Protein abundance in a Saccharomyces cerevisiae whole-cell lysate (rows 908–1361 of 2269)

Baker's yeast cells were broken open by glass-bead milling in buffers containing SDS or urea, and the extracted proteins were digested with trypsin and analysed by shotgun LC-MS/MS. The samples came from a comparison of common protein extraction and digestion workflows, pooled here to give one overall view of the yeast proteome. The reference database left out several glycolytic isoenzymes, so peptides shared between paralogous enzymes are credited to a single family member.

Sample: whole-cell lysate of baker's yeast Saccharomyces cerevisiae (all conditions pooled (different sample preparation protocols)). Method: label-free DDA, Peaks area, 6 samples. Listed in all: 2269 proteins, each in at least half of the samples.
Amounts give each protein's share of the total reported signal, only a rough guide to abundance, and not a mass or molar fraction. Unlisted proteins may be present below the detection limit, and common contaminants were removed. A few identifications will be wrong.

MET13: 51 ppm; CIS3: 51 ppm, found in 4 of 6; IDI1: 50 ppm; SRM1: 50 ppm; SEC28: 50 ppm; OAC1: 50 ppm; TIM13: 49 ppm; CKI1: 49 ppm; MGR2: 49 ppm, found in 5 of 6; SFM1: 49 ppm; GOS1: 49 ppm; CBP6: 49 ppm; ERG4: 49 ppm; FMP41: 48 ppm.
WBP1: 48 ppm; YHR138C: 48 ppm; MRI1: 48 ppm; WWM1: 47 ppm; SPG4: 47 ppm; VMA8: 47 ppm; AIM2: 47 ppm; RPL36A: 46 ppm; URA6: 46 ppm; PSE1: 46 ppm; MGM101: 46 ppm; TPK2: 46 ppm; MHT1: 46 ppm; NTH1: 45 ppm.
SPT6: 45 ppm; POS5: 45 ppm; HAM1: 45 ppm; HTZ1: 45 ppm; TAF14: 45 ppm; STF2: 45 ppm; CAB1: 45 ppm; DDI1: 45 ppm; MTC1: 44 ppm; TOH1: 44 ppm; RRP12: 44 ppm; YHI9: 44 ppm; LAP2: 44 ppm; NFS1: 44 ppm.
DOG2: 43 ppm; YOL057W: 43 ppm; AIM24: 43 ppm; YPT32: 43 ppm; YPR172W: 43 ppm; MRP13: 43 ppm; ALG9: 43 ppm; TY2B-LR1: 43 ppm; MNR2: 42 ppm; MRPL19: 42 ppm; PHO13: 42 ppm, found in 5 of 6; MRPL15: 42 ppm; ECM15: 42 ppm, found in 5 of 6; HMO1: 42 ppm.
NIP7: 42 ppm; MYO5: 42 ppm; ERB1: 42 ppm; YET1: 41 ppm; IFA38: 41 ppm; OSH7: 41 ppm; MEU1: 41 ppm; PAM17: 41 ppm; MDG1: 41 ppm; RPO26: 41 ppm; NHP6B: 41 ppm; NAB2: 40 ppm; SSP120: 40 ppm; RPL37B: 40 ppm.
QRI1: 40 ppm; URA8: 40 ppm; MYO2: 40 ppm; MBA1: 40 ppm; FRA1: 40 ppm; MIA40: 40 ppm; GRX8: 40 ppm; OPI10: 40 ppm; GSY2: 40 ppm; TMA7: 39 ppm; FMP16: 39 ppm; PST1: 39 ppm; LHP1: 39 ppm; EHD3: 39 ppm.
SRP21: 39 ppm; GDB1: 39 ppm; PCK1: 39 ppm; STO1: 38 ppm; SLC1: 38 ppm; SFB3: 38 ppm; YIL108W: 38 ppm; YBR056W: 38 ppm; CIT2: 38 ppm; GLO1: 38 ppm, found in 5 of 6; CYC8: 38 ppm; NMD3: 38 ppm; DPH5: 38 ppm; RDI1: 38 ppm.
NAS6: 37 ppm; RKI1: 37 ppm; NUM1: 37 ppm; UTP22: 37 ppm; FOL2: 37 ppm; RSC8: 37 ppm; YCK1: 37 ppm; CKB1: 37 ppm; DIC1: 36 ppm; IMD2: 36 ppm; TDA10: 36 ppm; ATP19: 36 ppm; SNF4: 35 ppm; GCN20: 35 ppm.
GRX3: 35 ppm; UGA2: 35 ppm; PLB1: 35 ppm; NOP7: 35 ppm; SSO2: 35 ppm; KRE33: 35 ppm; YPR148C: 34 ppm; SFH5: 34 ppm; CDC11: 34 ppm; MAS1: 34 ppm; ECM29: 34 ppm; EMG1: 34 ppm; NOP10: 34 ppm, found in 5 of 6; HEM3: 34 ppm.
PAI3: 34 ppm; DHH1: 33 ppm; SEC63: 33 ppm; VTC4: 33 ppm; MET1: 33 ppm; MDY2: 33 ppm; ZTA1: 33 ppm; YLR361C-A: 33 ppm; RIB5: 33 ppm; CBP3: 33 ppm; COQ5: 32 ppm; VMA7: 32 ppm; CDC53: 32 ppm; NFU1: 32 ppm, found in 5 of 6.
GAS5: 32 ppm; DDR48: 32 ppm; TMA20: 32 ppm, found in 5 of 6; CAP1: 32 ppm; IGD1: 32 ppm; CYC3: 32 ppm; PTC3: 32 ppm; CDC28: 31 ppm; CCR4: 31 ppm; TOS1: 31 ppm; RSM23: 31 ppm; CTR9: 31 ppm; GET4: 30 ppm; PRO1: 30 ppm.
EMC2: 30 ppm; ALD2: 30 ppm; ADI1: 30 ppm; MRPS8: 30 ppm; MRPL3: 30 ppm; VTC2: 30 ppm; SEY1: 30 ppm; YPD1: 30 ppm; RRF1: 30 ppm; HBT1: 30 ppm; RPB8: 29 ppm; PPX1: 29 ppm; KAP104: 29 ppm; SDH3: 29 ppm, found in 5 of 6.
CAP2: 29 ppm; MRPL40: 28 ppm; GCD6: 28 ppm; MRPL10: 28 ppm; CDC39: 28 ppm; FIS1: 28 ppm; YFR006W: 28 ppm; KTR1: 28 ppm; DBP3: 28 ppm; GDA1: 28 ppm; COA3: 28 ppm; MRPL35: 28 ppm; SLY1: 27 ppm; NUC1: 27 ppm.
RLP7: 27 ppm; MAP2: 27 ppm; LSM6: 27 ppm, found in 5 of 6; SPN1: 27 ppm; PBP1: 27 ppm; HSP31: 26 ppm, found in 5 of 6; ATX1: 26 ppm; RPL42B: 26 ppm; RSM28: 26 ppm; MRPL1: 26 ppm; RPL21B: 26 ppm; DOG1: 26 ppm, found in 4 of 6; FTR1: 26 ppm, found in 5 of 6; YAR1: 26 ppm.
TMA22: 26 ppm; SGN1: 26 ppm; RFA2: 26 ppm; LSM5: 26 ppm, found in 5 of 6; PGA3: 25 ppm; MSN5: 25 ppm; ERV1: 25 ppm; RPB4: 25 ppm, found in 5 of 6; YNR021W: 25 ppm; UFD1: 25 ppm; YIM1: 25 ppm; PHO86: 25 ppm; VID27: 25 ppm; PAN1: 25 ppm.
FET3: 25 ppm; YPT52: 24 ppm; RPL4B: 24 ppm; MET2: 24 ppm; YDR061W: 24 ppm; SNF7: 24 ppm; CYM1: 24 ppm; FAA3: 24 ppm; YPK1: 24 ppm; YHR097C: 24 ppm; CDC34: 24 ppm, found in 4 of 6; RFS1: 24 ppm; GIM5: 24 ppm; FMP46: 23 ppm.
PPN1: 23 ppm; SEC7: 23 ppm; OPI3: 23 ppm; TMA46: 23 ppm, found in 5 of 6; RFA3: 23 ppm; KAE1: 23 ppm; ERV29: 23 ppm, found in 5 of 6; MRPS9: 23 ppm; OTU1: 23 ppm; TIF4631: 23 ppm; FPR4: 23 ppm, found in 5 of 6; CHS5: 23 ppm; YTM1: 23 ppm, found in 5 of 6; IGO2: 23 ppm.
ARL1: 23 ppm, found in 5 of 6; EMC1: 23 ppm; ADD66: 23 ppm, found in 5 of 6; NOC2: 23 ppm; RET2: 23 ppm; BUR6: 23 ppm; YTA12: 22 ppm; FMP10: 22 ppm; MIC26: 22 ppm; SMI1: 22 ppm; MRPL9: 22 ppm; CMC1: 22 ppm; YDL144C: 22 ppm; ORM1: 22 ppm.
HRB1: 22 ppm; ELO3: 22 ppm; HGH1: 22 ppm; MIC19: 22 ppm; YLH47: 22 ppm; IMG1: 22 ppm; DIS3: 22 ppm; FSH3: 22 ppm; PHO85: 22 ppm; PRP43: 22 ppm; YOL098C: 22 ppm; VIP1: 22 ppm; PSP2: 22 ppm; CHO1: 22 ppm.
PDR12: 21 ppm; YLR257W: 21 ppm; NNR2: 21 ppm; ATP11: 21 ppm, found in 5 of 6; SEC1: 21 ppm; CAJ1: 21 ppm; VTI1: 21 ppm; MHR1: 21 ppm; MRPL13: 21 ppm; BRX1: 21 ppm; ASP1: 21 ppm, found in 5 of 6; AIM19: 21 ppm, found in 5 of 6; RMD9: 20 ppm; PUP3: 20 ppm, found in 5 of 6.
GPA2: 20 ppm; UTR2: 20 ppm; EBP2: 20 ppm; SPC3: 20 ppm; YMR295C: 20 ppm, found in 5 of 6; YMC1: 20 ppm; LCB1: 20 ppm; UBP1: 20 ppm; UFD2: 20 ppm; VMA10: 20 ppm, found in 5 of 6; PBP4: 20 ppm, found in 5 of 6; NCE103: 20 ppm, found in 5 of 6; RFC5: 20 ppm; HMT1: 20 ppm.
LSM12: 20 ppm; AIM18: 20 ppm; PMC1: 19 ppm; NYV1: 19 ppm; TRM3: 19 ppm; KRE2: 19 ppm; CHO2: 19 ppm; LSM2: 19 ppm; BCH1: 19 ppm; ERG2: 19 ppm; BNA5: 19 ppm; RQC2: 19 ppm; MSC6: 19 ppm; BIO2: 19 ppm, found in 5 of 6.
TPM2: 19 ppm; EFM5: 19 ppm; MRPL4: 19 ppm; NGR1: 19 ppm; GLC8: 19 ppm, found in 5 of 6; TIM8: 19 ppm, found in 5 of 6; SDH4: 19 ppm; MNN9: 19 ppm; SRP101: 19 ppm; GSH2: 19 ppm; SKP1: 19 ppm, found in 5 of 6; DSD1: 18 ppm; AMD1: 18 ppm; PTC2: 18 ppm.
CDC73: 18 ppm; LHS1: 18 ppm; HRR25: 18 ppm; YBR053C: 18 ppm; RCK2: 18 ppm; EAP1: 18 ppm; MTR4: 18 ppm; HEK2: 18 ppm; RPN13: 18 ppm; GRH1: 18 ppm; WHI2: 18 ppm; LSB5: 18 ppm; GIR2: 18 ppm; MRPS35: 18 ppm.
CEX1: 18 ppm; MNN11: 18 ppm; TY2B-B: 17 ppm; RCF1: 17 ppm; RPB9: 17 ppm; SNC2: 17 ppm, found in 5 of 6; RIX1: 17 ppm; MRP1: 17 ppm; RSM19: 17 ppm; RML2: 17 ppm; NCA2: 17 ppm; SEC65: 17 ppm; RBD2: 17 ppm, found in 4 of 6; CKB2: 17 ppm.
SRP54: 17 ppm; LCB2: 17 ppm; SIN3: 17 ppm; UTP15: 16 ppm; RTS1: 16 ppm; COX15: 16 ppm; GSC2: 16 ppm; PMR1: 16 ppm; YLR225C: 16 ppm; RBG2: 16 ppm; YPR127W: 16 ppm; ESS1: 16 ppm; MCX1: 16 ppm, found in 5 of 6; SHS1: 16 ppm.
YKE2: 16 ppm; YGR210C: 16 ppm; CST6: 16 ppm, found in 5 of 6; GCD7: 16 ppm; CAB4: 16 ppm; SUR7: 16 ppm; ISN1: 16 ppm; DUG2: 15 ppm, found in 5 of 6; SHE10: 15 ppm; NMA111: 15 ppm; YCK2: 15 ppm; SFT2: 15 ppm, found in 5 of 6; PGM1: 15 ppm; TDA3: 15 ppm.
RSC6: 15 ppm, found in 5 of 6; MSY1: 15 ppm; TSR1: 15 ppm; MCT1: 15 ppm, found in 5 of 6; REH1: 15 ppm; MIC12: 15 ppm; YGR266W: 15 ppm; UTH1: 15 ppm; AFG1: 15 ppm; SLM1: 15 ppm; ARP7: 15 ppm; YSC84: 15 ppm; NIC96: 15 ppm; MRPL8: 15 ppm.
RSM7: 15 ppm; YJU3: 15 ppm; AIM29: 15 ppm; PMA2: 15 ppm, found in 5 of 6; ERO1: 15 ppm; MRPL11: 15 ppm; RPC10: 14 ppm, found in 5 of 6; TRM8: 14 ppm; YHR112C: 14 ppm; OSM1: 14 ppm; GNA1: 14 ppm, found in 5 of 6; CMS1: 14 ppm; MRP4: 14 ppm; CYB5: 14 ppm.
AKR1: 14 ppm; SPC2: 14 ppm; CPA1: 14 ppm; XKS1: 14 ppm; PAT1: 14 ppm; AST2: 14 ppm; SEC62: 14 ppm; YVH1: 14 ppm; YPT6: 14 ppm; MRP7: 14 ppm; SDH8: 14 ppm, found in 5 of 6; TED1: 14 ppm; KRR1: 14 ppm; RRP45: 14 ppm.
YGR250C: 14 ppm; STR2: 14 ppm; SLF1: 14 ppm; MRPS16: 14 ppm; YJL055W: 14 ppm, found in 5 of 6; SXM1: 14 ppm; IGO1: 14 ppm, found in 5 of 6; OSH2: 14 ppm; GLO3: 14 ppm, found in 5 of 6; CAR1: 14 ppm; SIT4: 13 ppm, found in 4 of 6; POP2: 13 ppm, found in 5 of 6; PDR16: 13 ppm; PBY1: 13 ppm.
DDP1: 13 ppm, found in 5 of 6; EFM1: 13 ppm; NPL4: 13 ppm; MAK21: 13 ppm; RCN2: 13 ppm; PUN1: 13 ppm; SSO1: 13 ppm; STE23: 13 ppm; NRD1: 13 ppm; SPT4: 13 ppm; CUE5: 13 ppm; ERP4: 13 ppm; ELP3: 13 ppm; MRP2: 13 ppm.
UTP13: 13 ppm; YCR090C: 13 ppm, found in 5 of 6; VAR1: 13 ppm, found in 5 of 6; RPF2: 13 ppm; LOC1: 13 ppm; EMC5: 13 ppm.